**CC-1, Cytochrome c in Oryza sativa**

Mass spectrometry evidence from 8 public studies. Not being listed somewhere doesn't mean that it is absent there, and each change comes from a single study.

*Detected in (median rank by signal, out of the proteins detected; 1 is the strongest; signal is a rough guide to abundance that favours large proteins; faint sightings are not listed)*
- leaf | no. 260 of 6200 (3 studies, 160 to 3100)
- seedling | no. 560 of 4200 (1 study)
- shoot | no. 590 of 4300 (1 study)
- shoot (Oryza sativa with Rhizoctonia solani) | no. 620 of 4300 (1 study)
- cultured cells | no. 450 of 1900 (1 study)
- anther | no. 1100 of 1700 (1 study)
- seed | no. 3100 of 6000 (1 study)

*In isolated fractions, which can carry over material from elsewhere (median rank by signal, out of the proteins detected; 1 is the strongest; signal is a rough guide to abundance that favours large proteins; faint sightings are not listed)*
- shoot, extracellular vesicles (Oryza sativa with Rhizoctonia solani) | no. 770 of 3300 (1 study)
- shoot, extracellular vesicles | no. 1000 of 3900 (1 study)

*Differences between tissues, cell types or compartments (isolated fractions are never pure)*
- Oryza sativa; seed vs leaf: 6.5-fold higher (n=3)